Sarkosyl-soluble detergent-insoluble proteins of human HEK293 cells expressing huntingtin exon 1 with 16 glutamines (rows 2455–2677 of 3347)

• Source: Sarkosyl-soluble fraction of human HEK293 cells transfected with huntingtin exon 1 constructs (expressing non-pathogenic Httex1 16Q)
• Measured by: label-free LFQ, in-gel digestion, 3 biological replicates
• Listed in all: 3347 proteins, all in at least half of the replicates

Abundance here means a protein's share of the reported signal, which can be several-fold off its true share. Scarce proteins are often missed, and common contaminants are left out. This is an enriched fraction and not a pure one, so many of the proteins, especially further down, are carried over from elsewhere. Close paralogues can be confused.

2455. COPE (Coatomer subunit epsilon) [O14579]  7.9 ppm, known location: cytoplasm and Golgi
2456. GTPBP10 (GTP-binding protein 10) [A4D1E9]  7.9 ppm, known location: nucleus and nucleolus
2457. RPAP3 (RNA polymerase II-associated protein 3) [Q9H6T3]  7.9 ppm
2458. TMUB1 (Transmembrane and ubiquitin-like domain-containing protein 1) [Q9BVT8]  7.9 ppm, known location: membrane and postsynaptic cell membrane
2459. AFG2A (ATPase family gene 2 protein homolog A) [Q8NB90]  7.9 ppm, known location: cytoplasm and mitochondrion
2460. CENPT (Centromere protein T) [Q96BT3]  7.9 ppm, known location: nucleus and chromosome
2461. MOXD1 (DBH-like monooxygenase protein 1) [Q6UVY6]  7.9 ppm, known location: endoplasmic reticulum
2462. ITPRID2 (Protein ITPRID2) [P28290]  7.8 ppm, known location: cytoplasm
2463. RAB2A/RAB2B (Ras-related protein Rab-2A) [P61019]  7.8 ppm, known location: endoplasmic reticulum and melanosome
2464. BZW1 (eIF5-mimic protein 2) [Q7L1Q6]  7.8 ppm
2465. ANK3 (Ankyrin-3) [Q12955]  7.8 ppm, known location: cytoplasm and cytoskeleton
2466. KLC2 (Kinesin light chain 2) [Q9H0B6]  7.8 ppm, known location: cytoplasm and cytoskeleton
2467. CBX4 (E3 SUMO-protein ligase CBX4) [O00257]  7.8 ppm, known location: nucleus
2468. PGLS (6-phosphogluconolactonase) [O95336]  7.8 ppm, known location: cytoplasm
2469. SIN3B (Paired amphipathic helix protein Sin3b) [O75182]  7.8 ppm, known location: nucleus
2470. NEXN (Nexilin) [Q0ZGT2]  7.8 ppm, known location: cytoplasm and cytoskeleton
2471. CDCA7 (Cell division cycle-associated protein 7) [Q9BWT1]  7.8 ppm, known location: nucleus and cytoplasm
2472. ZNF48 (Zinc finger protein 48) [Q96MX3]  7.8 ppm, known location: nucleus
2473. MED22 (Mediator of RNA polymerase II transcription subunit 22) [Q15528]  7.7 ppm, known location: nucleus
2474. CKAP2L (Cytoskeleton-associated protein 2-like) [Q8IYA6]  7.7 ppm, known location: cytoplasm and cytoskeleton
2475. POLR3C (DNA-directed RNA polymerase III subunit RPC3) [Q9BUI4]  7.7 ppm, known location: nucleus
2476. ADNP2 (Activity-dependent neuroprotector homeobox protein 2) [Q6IQ32]  7.7 ppm, known location: nucleus
2477. ZBTB21 (Zinc finger and BTB domain-containing protein 21) [Q9ULJ3]  7.7 ppm, known location: nucleus
2478. GGCT (Gamma-glutamylcyclotransferase) [O75223]  7.7 ppm
2479. SENP7 (Sentrin-specific protease 7) [Q9BQF6]  7.7 ppm, known location: cytoplasm
2480. TRAP1 (Heat shock protein 75 kDa, mitochondrial) [Q12931]  7.6 ppm, known location: mitochondrion
2481. GCN1 (Stalled ribosome sensor GCN1) [Q92616]  7.5 ppm, known location: cytoplasm
2482. ZBTB11 (Zinc finger and BTB domain-containing protein 11) [O95625]  7.5 ppm, known location: nucleus and nucleolus
2483. PYGB (Glycogen phosphorylase, brain form) [P11216]  7.5 ppm
2484. MTX3 (Metaxin-3) [Q5HYI7]  7.5 ppm, known location: mitochondrion
2485. RANGRF (Ran guanine nucleotide release factor) [Q9HD47]  7.5 ppm, known location: nucleus and cytoplasm
2486. TSR3 (18S rRNA aminocarboxypropyltransferase) [Q9UJK0]  7.5 ppm, known location: cytoplasm
2487. MED20 (Mediator of RNA polymerase II transcription subunit 20) [Q9H944]  7.5 ppm, known location: nucleus
2488. TRMT2A (tRNA (uracil-5-)-methyltransferase homolog A) [Q8IZ69]  7.4 ppm, known location: cytoplasm and cytosol
2489. ARHGEF39 (Rho guanine nucleotide exchange factor 39) [Q8N4T4]  7.4 ppm, known location: cell membrane
2490. ATP5PB (ATP synthase peripheral stalk subunit b, mitochondrial) [P24539]  7.4 ppm, known location: mitochondrion
2491. PITX2 (Pituitary homeobox 2) [Q99697]  7.4 ppm, known location: nucleus and cytoplasm
2492. THAP11 (THAP domain-containing protein 11) [Q96EK4]  7.4 ppm, known location: nucleus and cytoplasm
2493. FTSJ1 (tRNA (cytidine(32)/guanosine(34)-2'-O)-methyltransferase) [Q9UET6]  7.4 ppm, known location: cytoplasm and nucleus
2494. OGDH (2-oxoglutarate dehydrogenase complex component E1) [Q02218]  7.4 ppm, known location: mitochondrion and nucleus
2495. MICU2 (Calcium uptake protein 2, mitochondrial) [Q8IYU8]  7.4 ppm, known location: mitochondrion
2496. TRIM26 (Tripartite motif-containing protein 26) [Q12899]  7.4 ppm, known location: cytoplasm and nucleus
2497. IPO4 (Importin-4) [Q8TEX9]  7.3 ppm, known location: cytoplasm and nucleus
2498. CDC42BPA (Serine/threonine-protein kinase MRCK alpha) [Q5VT25]  7.3 ppm, known location: cytoplasm and cell projection
2499. S100A16 (Protein S100-A16) [Q96FQ6]  7.3 ppm, detected in 2 of 3, known location: nucleus and nucleolus
2500. ZBTB2 (Zinc finger and BTB domain-containing protein 2) [Q8N680]  7.3 ppm, known location: nucleus
2501. DGCR8 (Microprocessor complex subunit DGCR8) [Q8WYQ5]  7.3 ppm, known location: nucleus and nucleolus
2502. FOXRED1 (FAD-dependent oxidoreductase domain-containing protein 1) [Q96CU9]  7.3 ppm, known location: mitochondrion
2503. WRAP53 (Telomerase Cajal body protein 1) [Q9BUR4]  7.3 ppm, known location: nucleus and cajal body
2504. CALD1 (Caldesmon) [Q05682]  7.3 ppm, known location: cytoplasm and cytoskeleton
2505. CCNC (Cyclin-C) [P24863]  7.3 ppm, known location: nucleus
2506. WHR1 (Winged helix repair factor 1) [P49842]  7.3 ppm, known location: nucleus and cytoplasm
2507. AKAP8L (A-kinase anchor protein 8-like) [Q9ULX6]  7.3 ppm, known location: nucleus and pml body
2508. TMEM237 (Transmembrane protein 237) [Q96Q45]  7.3 ppm, known location: membrane and cell projection
2509. PRORP (Mitochondrial ribonuclease P catalytic subunit) [O15091]  7.3 ppm, known location: mitochondrion
2510. TADA2B (Transcriptional adapter 2-beta) [Q86TJ2]  7.3 ppm, known location: nucleus
2511. UQCRC1 (Cytochrome b-c1 complex subunit 1, mitochondrial) [P31930]  7.3 ppm, known location: mitochondrion
2512. ZMYM1 (Zinc finger MYM-type protein 1) [Q5SVZ6]  7.2 ppm, known location: nucleus
2513. LEF1 (Lymphoid enhancer-binding factor 1) [Q9UJU2]  7.2 ppm, detected in 2 of 3, known location: nucleus
2514. TBL1X/TBL1Y (F-box-like/WD repeat-containing protein TBL1X) [O60907]  7.2 ppm, known location: nucleus
2515. CINP (Cyclin-dependent kinase 2-interacting protein) [Q9BW66]  7.2 ppm, known location: nucleus
2516. MRPL1 (Large ribosomal subunit protein uL1m) [Q9BYD6]  7.2 ppm, known location: mitochondrion
2517. DSN1 (Kinetochore-associated protein DSN1 homolog) [Q9H410]  7.2 ppm, known location: nucleus and chromosome
2518. ZNHIT3 (Zinc finger HIT domain-containing protein 3) [Q15649]  7.2 ppm, known location: cytoplasm and nucleus
2519. OFD1 (Centriole and centriolar satellite protein OFD1) [O75665]  7.2 ppm, known location: cytoplasm and cytoskeleton
2520. NEMF (Ribosome quality control complex subunit NEMF) [O60524]  7.2 ppm, known location: cytoplasm and cytosol
2521. MRPL23 (Large ribosomal subunit protein uL23m) [Q16540]  7.2 ppm, known location: mitochondrion
2522. PSMC6 (26S proteasome regulatory subunit 10B) [P62333]  7.2 ppm, detected in 2 of 3, known location: cytoplasm and nucleus
2523. KANSL1 (KAT8 regulatory NSL complex subunit 1) [Q7Z3B3]  7.2 ppm, known location: nucleus and chromosome
2524. BCORL1 (BCL-6 corepressor-like protein 1) [Q5H9F3]  7.1 ppm, known location: nucleus
2525. PMPCA (Mitochondrial-processing peptidase subunit alpha) [Q10713]  7.1 ppm, known location: mitochondrion
2526. MAF (Transcription factor Maf) [O75444]  7.1 ppm, known location: nucleus
2527. UBE2K (Ubiquitin-conjugating enzyme E2 K) [P61086]  7.1 ppm, known location: cytoplasm
2528. UTRN (Utrophin) [P46939]  7.1 ppm, known location: postsynaptic cell membrane and cytoplasm
2529. SIGMAR1 (Sigma non-opioid intracellular receptor 1) [Q99720]  7.1 ppm, known location: nucleus and cytoplasmic vesicle
2530. ACTR5 (Actin-related protein 5) [Q9H9F9]  7 ppm, known location: nucleus and cytoplasm
2531. TONSL (Tonsoku-like protein) [Q96HA7]  7 ppm, known location: nucleus and chromosome
2532. MSL1 (Male-specific lethal 1 homolog) [Q68DK7]  7 ppm, known location: nucleus and nucleoplasm
2533. ZIC5/ZIC1/ZIC3 (Zinc finger protein ZIC 5) [Q96T25]  7 ppm, detected in 2 of 3, known location: nucleus
2534. MRPL19 (Large ribosomal subunit protein bL19m) [P49406]  7 ppm, known location: mitochondrion
2535. TSNAX (Translin-associated protein X) [Q99598]  7 ppm, known location: cytoplasm and perinuclear region
2536. TWF2 (Twinfilin-2) [Q6IBS0]  6.9 ppm, known location: cytoplasm and cytoskeleton
2537. HOXC11 (Homeobox protein Hox-C11) [O43248]  6.9 ppm, known location: nucleus
2538. ADARB1 (Double-stranded RNA-specific editase 1) [P78563]  6.9 ppm, known location: nucleus and nucleolus
2539. ZNF91 (Zinc finger protein 91) [Q05481]  6.9 ppm, known location: nucleus
2540. TCF25 (Ribosome quality control complex subunit TCF25) [Q9BQ70]  6.9 ppm, known location: nucleus and cytoplasm
2541. MYO6 (Unconventional myosin-VI) [Q9UM54]  6.9 ppm, detected in 2 of 3, known location: Golgi and nucleus
2542. OTUB1 (Ubiquitin thioesterase OTUB1) [Q96FW1]  6.9 ppm, known location: cytoplasm
2543. BABAM1 (BRISC and BRCA1-A complex member 1) [Q9NWV8]  6.9 ppm, known location: cytoplasm and nucleus
2544. QPCTL (Glutaminyl-peptide cyclotransferase-like protein) [Q9NXS2]  6.9 ppm, known location: Golgi
2545. ZBTB9 (Zinc finger and BTB domain-containing protein 9) [Q96C00]  6.9 ppm, known location: nucleus
2546. CLASRP (CLK4-associating serine/arginine rich protein) [Q8N2M8]  6.9 ppm, known location: nucleus
2547. ACOT9 (Acyl-coenzyme A thioesterase 9, mitochondrial) [Q9Y305]  6.8 ppm, known location: mitochondrion
2548. ENTR1 (Endosome-associated-trafficking regulator 1) [Q96C92]  6.8 ppm, known location: cytoplasm and early endosome
2549. EBP (3-beta-hydroxysteroid-Delta(8),Delta(7)-isomerase) [Q15125]  6.8 ppm, known location: endoplasmic reticulum and nucleus
2550. PSMD13 (26S proteasome non-ATPase regulatory subunit 13) [Q9UNM6]  6.8 ppm
2551. PPP6C (Serine/threonine-protein phosphatase 6 catalytic subunit) [O00743]  6.8 ppm, known location: mitochondrion and cytoplasm
2552. RECQL5 (ATP-dependent DNA helicase Q5) [O94762]  6.8 ppm, known location: nucleus and nucleoplasm
2553. MPP7 (MAGUK p55 subfamily member 7) [Q5T2T1]  6.8 ppm, known location: membrane and lateral cell membrane
2554. PSME1 (Proteasome activator complex subunit 1) [Q06323]  6.8 ppm
2555. GLRX3 (Glutaredoxin-3) [O76003]  6.8 ppm, known location: cytoplasm and cytosol
2556. SP1 (Transcription factor Sp1) [P08047]  6.8 ppm, known location: nucleus and cytoplasm
2557. SIRT6 (NAD-dependent protein deacylase sirtuin-6) [Q8N6T7]  6.7 ppm, known location: nucleus and chromosome
2558. CHCHD2/CHCHD2P9 (Coiled-coil-helix-coiled-coil-helix domain-containing protein 2) [Q9Y6H1]  6.7 ppm, known location: nucleus and mitochondrion
2559. ARHGAP19 (Rho GTPase-activating protein 19) [Q14CB8]  6.7 ppm, known location: nucleus
2560. RCOR3 (REST corepressor 3) [Q9P2K3]  6.7 ppm, known location: nucleus
2561. FLII (Protein flightless-1 homolog) [Q13045]  6.7 ppm, known location: nucleus and cytoplasm
2562. EZR (Ezrin) [P15311]  6.7 ppm, known location: apical cell membrane and cell projection
2563. EN2 (Homeobox protein engrailed-2) [P19622]  6.7 ppm, known location: nucleus
2564. RNASEH2B (Ribonuclease H2 subunit B) [Q5TBB1]  6.7 ppm, known location: nucleus
2565. WRN (Bifunctional 3'-5' exonuclease/ATP-dependent helicase WRN) [Q14191]  6.6 ppm, known location: nucleus and nucleolus
2566. NABP2 (SOSS complex subunit B1) [Q9BQ15]  6.6 ppm, known location: nucleus
2567. POLD1 (DNA polymerase delta catalytic subunit) [P28340]  6.6 ppm, known location: nucleus
2568. INO80E (INO80 complex subunit E) [Q8NBZ0]  6.6 ppm, known location: nucleus
2569. CDK5 (Cyclin-dependent kinase 5) [Q00535]  6.6 ppm, known location: cytoplasm and nucleus
2570. CLASP1 (CLIP-associating protein 1) [Q7Z460]  6.6 ppm, known location: cytoplasm and cytoskeleton
2571. EBF3/EBF2/EBF4 (Transcription factor COE3) [Q9H4W6]  6.6 ppm, known location: nucleus
2572. OIP5 (Protein Mis18-beta) [O43482]  6.6 ppm, known location: nucleus and chromosome
2573. DHRS7B (Dehydrogenase/reductase SDR family member 7B) [Q6IAN0]  6.6 ppm, known location: endoplasmic reticulum
2574. PSMC3 (26S proteasome regulatory subunit 6A) [P17980]  6.6 ppm, known location: cytoplasm and nucleus
2575. CELF2 (CUGBP Elav-like family member 2) [O95319]  6.6 ppm, known location: nucleus and cytoplasm
2576. NELFE (Negative elongation factor E) [P18615]  6.6 ppm, known location: nucleus and chromosome
2577. CUTC (Copper homeostasis protein cutC homolog) [Q9NTM9]  6.6 ppm, known location: cytoplasm and nucleus
2578. RFXAP (Regulatory factor X-associated protein) [O00287]  6.6 ppm, known location: nucleus
2579. DNAJB12 (DnaJ homolog subfamily B member 12) [Q9NXW2]  6.6 ppm, known location: endoplasmic reticulum and nucleus
2580. NDUFAB1 (Acyl carrier protein, mitochondrial) [O14561]  6.6 ppm, known location: mitochondrion
2581. ASCC2 (Activating signal cointegrator 1 complex subunit 2) [Q9H1I8]  6.6 ppm, known location: nucleus
2582. ZNF292 (Zinc finger protein 292) [O60281]  6.6 ppm, known location: nucleus
2583. PIP4K2A (Phosphatidylinositol 5-phosphate 4-kinase type-2 alpha) [P48426]  6.5 ppm, known location: cell membrane and nucleus
2584. PFDN4 (Prefoldin subunit 4) [Q9NQP4]  6.5 ppm, known location: nucleus and cytoplasm
2585. CCDC127 (Coiled-coil domain-containing protein 127) [Q96BQ5]  6.5 ppm
2586. IDH2 (Isocitrate dehydrogenase [NADP], mitochondrial) [P48735]  6.5 ppm, known location: mitochondrion
2587. RO60 (RNA-binding protein RO60) [P10155]  6.5 ppm, detected in 2 of 3, known location: cytoplasm
2588. GPALPP1 (GPALPP motifs-containing protein 1) [Q8IXQ4]  6.5 ppm
2589. CAPNS1 (Calpain small subunit 1) [P04632]  6.5 ppm, known location: cytoplasm and cell membrane
2590. ESD (S-formylglutathione hydrolase) [P10768]  6.5 ppm, detected in 2 of 3, known location: cytoplasm and cytoplasmic vesicle
2591. SAR1A (Small COPII coat GTPase SAR1A) [Q9NR31]  6.5 ppm, known location: endoplasmic reticulum and Golgi
2592. LRCH2 (Leucine-rich repeat and calponin homology domain-containing protein 2) [Q5VUJ6]  6.5 ppm
2593. CNOT6 (CCR4-NOT transcription complex subunit 6) [Q9ULM6]  6.5 ppm, known location: cytoplasm and nucleus
2594. MED17 (Mediator of RNA polymerase II transcription subunit 17) [Q9NVC6]  6.5 ppm, known location: nucleus
2595. CLPX (ATP-dependent clpX-like chaperone, mitochondrial) [O76031]  6.4 ppm, detected in 2 of 3, known location: mitochondrion
2596. TEDC1 (Tubulin epsilon and delta complex protein 1) [Q86SX3]  6.4 ppm, known location: cell projection and cilium
2597. TARS1 (Threonine--tRNA ligase 1, cytoplasmic) [P26639]  6.4 ppm, known location: cytoplasm
2598. FHL1 (Four and a half LIM domains protein 1) [Q13642]  6.4 ppm, known location: cytoplasm and nucleus
2599. GEMIN7 (Gem-associated protein 7) [Q9H840]  6.4 ppm, known location: nucleus and nucleoplasm
2600. ZC3H7B (Zinc finger CCCH domain-containing protein 7B) [Q9UGR2]  6.4 ppm, known location: nucleus
2601. EMC3 (ER membrane protein complex subunit 3) [Q9P0I2]  6.4 ppm, known location: endoplasmic reticulum
2602. PSMD1 (26S proteasome non-ATPase regulatory subunit 1) [Q99460]  6.4 ppm
2603. TENT2 (Poly(A) RNA polymerase GLD2) [Q6PIY7]  6.4 ppm, known location: cytoplasm and nucleus
2604. CIR1 (Corepressor interacting with RBPJ 1) [Q86X95]  6.3 ppm, known location: nucleus and cytoplasm
2605. KDM4D (Lysine-specific demethylase 4D) [Q6B0I6]  6.3 ppm, known location: nucleus
2606. SLC25A22/SLC25A18 (Mitochondrial glutamate carrier 1) [Q9H936]  6.3 ppm, known location: mitochondrion
2607. CEP128 (Centrosomal protein of 128 kDa) [Q6ZU80]  6.3 ppm, known location: cytoplasm and cytoskeleton
2608. NFIA (Nuclear factor 1 A-type) [Q12857]  6.3 ppm, known location: nucleus
2609. TTC5 (Tetratricopeptide repeat protein 5) [Q8N0Z6]  6.3 ppm, known location: nucleus and cytoplasm
2610. PBX3 (Pre-B-cell leukemia transcription factor 3) [P40426]  6.3 ppm, detected in 2 of 3, known location: nucleus
2611. PDLIM1 (PDZ and LIM domain protein 1) [O00151]  6.2 ppm, known location: cytoplasm and cytoskeleton
2612. PUS1 (Pseudouridylate synthase 1 homolog) [Q9Y606]  6.2 ppm, known location: mitochondrion and nucleus
2613. WDR83 (WD repeat domain-containing protein 83) [Q9BRX9]  6.2 ppm, known location: cytoplasm and lysosome
2614. MAT2A (S-adenosylmethionine synthase isoform type-2) [P31153]  6.2 ppm
2615. JADE1 (Protein Jade-1) [Q6IE81]  6.2 ppm, known location: nucleus and chromosome
2616. PDCD2 (Programmed cell death protein 2) [Q16342]  6.2 ppm, known location: nucleus
2617. C6orf120 (UPF0669 protein C6orf120) [Q7Z4R8]  6.2 ppm, known location: secreted
2618. SUPT7L (STAGA complex 65 subunit gamma) [O94864]  6.2 ppm, known location: nucleus
2619. CISD2 (CDGSH iron-sulfur domain-containing protein 2) [Q8N5K1]  6.2 ppm, known location: endoplasmic reticulum and mitochondrion
2620. TBCA (Tubulin-specific chaperone A) [O75347]  6.1 ppm, detected in 2 of 3, known location: cytoplasm and cytoskeleton
2621. REEP4 (Receptor expression-enhancing protein 4) [Q9H6H4]  6.1 ppm, known location: endoplasmic reticulum
2622. NCAPH2 (Condensin-2 complex subunit H2) [Q6IBW4]  6.1 ppm, known location: nucleus and chromosome
2623. LSM10 (U7 snRNA-associated Sm-like protein LSm10) [Q969L4]  6.1 ppm, detected in 2 of 3, known location: nucleus
2624. SGO1 (Shugoshin 1) [Q5FBB7]  6.1 ppm, known location: nucleus and chromosome
2625. LENG1 (Leukocyte receptor cluster member 1) [Q96BZ8]  6 ppm, detected in 2 of 3
2626. GOSR1 (Golgi SNAP receptor complex member 1) [O95249]  6 ppm, known location: Golgi
2627. GTPBP8 (GTP-binding protein 8) [Q8N3Z3]  6 ppm
2628. KAT14 (Cysteine-rich protein 2-binding protein) [A0A075B6H4]  6 ppm
2629. MRPL38 (Large ribosomal subunit protein mL38) [Q96DV4]  6 ppm, known location: mitochondrion
2630. NPAT (Protein NPAT) [Q14207]  6 ppm, known location: nucleus and cajal body
2631. OAT (Ornithine aminotransferase, mitochondrial) [P04181]  6 ppm, detected in 2 of 3, known location: mitochondrion
2632. AP1B1 (AP-1 complex subunit beta-1) [Q10567]  6 ppm, known location: Golgi and cytoplasmic vesicle
2633. TIMM44 (Mitochondrial import inner membrane translocase subunit TIM44) [O43615]  5.9 ppm, known location: mitochondrion
2634. CUL4A (Cullin-4A) [Q13619]  5.9 ppm
2635. FAR1 (Fatty acyl-CoA reductase 1) [Q8WVX9]  5.9 ppm, known location: peroxisome
2636. MRPL4 (Large ribosomal subunit protein uL4m) [Q9BYD3]  5.9 ppm, detected in 2 of 3, known location: mitochondrion
2637. ERCC4 (DNA repair endonuclease XPF) [Q92889]  5.9 ppm, known location: nucleus and chromosome
2638. EIF2D (Eukaryotic translation initiation factor 2D) [P41214]  5.9 ppm, known location: cytoplasm
2639. MRPL13 (Large ribosomal subunit protein uL13m) [Q9BYD1]  5.9 ppm, known location: mitochondrion
2640. CEP135 (Centrosomal protein of 135 kDa) [Q66GS9]  5.9 ppm, known location: cytoplasm and cytoskeleton
2641. CEP290 (Centrosomal protein of 290 kDa) [O15078]  5.9 ppm, detected in 2 of 3, known location: cytoplasm and cytoskeleton
2642. RMI1 (RecQ-mediated genome instability protein 1) [Q9H9A7]  5.9 ppm, known location: nucleus
2643. MIER1 (Mesoderm induction early response protein 1) [Q8N108]  5.9 ppm, known location: nucleus and cytoplasm
2644. DEPDC1B (DEP domain-containing protein 1B) [Q8WUY9]  5.9 ppm
2645. ZFC3H1 (Zinc finger C3H1 domain-containing protein) [O60293]  5.8 ppm, known location: nucleus
2646. SINHCAF (SIN3-HDAC complex-associated factor) [Q9NP50]  5.8 ppm, known location: nucleus
2647. UNK (RING finger protein unkempt homolog) [Q9C0B0]  5.8 ppm, known location: cytoplasm
2648. DHX40 (Probable ATP-dependent RNA helicase DHX40) [Q8IX18]  5.8 ppm
2649. WDHD1 (WD repeat and HMG-box DNA-binding protein 1) [O75717]  5.8 ppm, known location: nucleus and nucleoplasm
2650. TAF6L (TAF6-like RNA polymerase II p300/CBP-associated factor-associated factor 65 kDa subunit 6L) [Q9Y6J9]  5.8 ppm, known location: nucleus
2651. DONSON (Protein downstream neighbor of Son) [Q9NYP3]  5.8 ppm, known location: nucleus
2652. ZNF664 (Zinc finger protein 664) [Q8N3J9]  5.8 ppm, known location: nucleus
2653. LMAN2 (Vesicular integral-membrane protein VIP36) [Q12907]  5.8 ppm, known location: endoplasmic reticulum and Golgi
2654. HDAC3 (Histone deacetylase 3) [O15379]  5.8 ppm, known location: nucleus and chromosome
2655. ARL8B (ADP-ribosylation factor-like protein 8B) [Q9NVJ2]  5.8 ppm, known location: late endosome membrane and lysosome
2656. RNF113A (E3 ubiquitin-protein ligase RNF113A) [O15541]  5.8 ppm, known location: nucleus
2657. DICER1 (Endoribonuclease Dicer) [Q9UPY3]  5.7 ppm, known location: cytoplasm and perinuclear region
2658. GID8 (Glucose-induced degradation protein 8 homolog) [Q9NWU2]  5.7 ppm, known location: cytoplasm and nucleus
2659. GRID2 (Glutamate receptor ionotropic, delta-2) [O43424]  5.7 ppm, detected in 2 of 3, known location: postsynaptic cell membrane
2660. MRPL37 (Large ribosomal subunit protein mL37) [Q9BZE1]  5.7 ppm, known location: mitochondrion
2661. MAP3K20 (Mitogen-activated protein kinase kinase kinase 20) [Q9NYL2]  5.7 ppm, known location: cytoplasm and nucleus
2662. IBA57 (Iron-sulfur cluster assembly factor IBA57, mitochondrial) [Q5T440]  5.7 ppm, known location: mitochondrion
2663. ATP6V0A2 (V-type proton ATPase 116 kDa subunit a 2) [Q9Y487]  5.7 ppm, detected in 2 of 3, known location: cell membrane and endosome membrane
2664. CAP1 (Adenylyl cyclase-associated protein 1) [Q01518]  5.7 ppm, detected in 2 of 3, known location: cell membrane
2665. SS18 (Protein SSXT) [Q15532]  5.7 ppm, detected in 2 of 3, known location: nucleus
2666. SSU72 (RNA polymerase II subunit A C-terminal domain phosphatase SSU72) [Q9NP77]  5.7 ppm, known location: nucleus and cytoplasm
2667. LAP3 (Cytosol aminopeptidase) [P28838]  5.7 ppm, known location: cytoplasm
2668. PRDM2 (PR domain zinc finger protein 2) [Q13029]  5.7 ppm, known location: nucleus
2669. AFG2B (ATPase family gene 2 protein homolog B) [Q9BVQ7]  5.7 ppm, known location: cytoplasm and cytoskeleton
2670. ANKRD11 (Ankyrin repeat domain-containing protein 11) [Q6UB99]  5.7 ppm, known location: nucleus
2671. PSMD3 (26S proteasome non-ATPase regulatory subunit 3) [O43242]  5.6 ppm, detected in 2 of 3
2672. COPS8 (COP9 signalosome complex subunit 8) [Q99627]  5.6 ppm, known location: cytoplasm and nucleus
2673. RC3H1 (Roquin-1) [Q5TC82]  5.6 ppm, known location: cytoplasm and p-body
2674. CCNL2 (Cyclin-L2) [Q96S94]  5.6 ppm, known location: nucleus and nucleoplasm
2675. FAT1 (Protocadherin Fat 1) [Q14517]  5.6 ppm, known location: cell membrane and nucleus
2676. YJU2 (Splicing factor YJU2) [Q9BW85]  5.6 ppm, known location: nucleus
2677. GEMIN8 (Gem-associated protein 8) [Q9NWZ8]  5.6 ppm, known location: nucleus and gem